**NOSIP, Nitric oxide synthase-interacting protein, Sus scrofa [A0A5G2QVZ0]**

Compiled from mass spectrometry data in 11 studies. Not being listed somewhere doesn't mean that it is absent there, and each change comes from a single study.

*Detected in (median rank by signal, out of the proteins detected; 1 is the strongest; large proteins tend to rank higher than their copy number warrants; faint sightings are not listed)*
cecum  #1400 of 3500 (1 study)
peripheral blood mononuclear cells  #1300 of 2800 (1 study)
duodenum  #1500 of 3500 (1 study)
proximal colon  #1600 of 3500 (1 study)
stomach fundus  #1400 of 2400 (1 study)
ileum  #1800 of 3300 (1 study)
stomach pylorus  #1800 of 3000 (1 study)
granulosa cells  #2000 of 3100 (1 study)
lung  #2800 of 6100 (1 study)
lung  #2700 of 4600 (1 study)
longissimus dorsi muscle  #3200 of 5100 (1 study)
liver  #3600 of 5600 (1 study)
anterior pituitary cells  #4100 of 6400 (1 study)
pancreas  #4200 of 6500 (2 studies, 4100 to 4400)
pancreatic ductal organoids  #5200 of 8300 (1 study)

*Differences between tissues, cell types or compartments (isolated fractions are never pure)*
gastrointestinal mucus of adult pig | jejunum vs proximal colon | 1.3× lower (n=3)